Histone H2B (LOC102549061), Rattus norvegicus [A0A0G2JXE0]

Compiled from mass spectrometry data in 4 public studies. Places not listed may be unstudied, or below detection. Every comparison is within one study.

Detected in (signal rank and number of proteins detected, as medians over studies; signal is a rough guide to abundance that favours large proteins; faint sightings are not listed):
  PC12 cells — #13 of 3600 (1 study)
  periodontal ligament — #10 of 600 (1 study)
  saliva — #94 of 360 (1 study)

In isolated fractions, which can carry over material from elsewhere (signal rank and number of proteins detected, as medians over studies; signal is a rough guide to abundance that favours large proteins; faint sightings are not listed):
  spleen, extracellular matrix extract — #10 of 480 (1 study)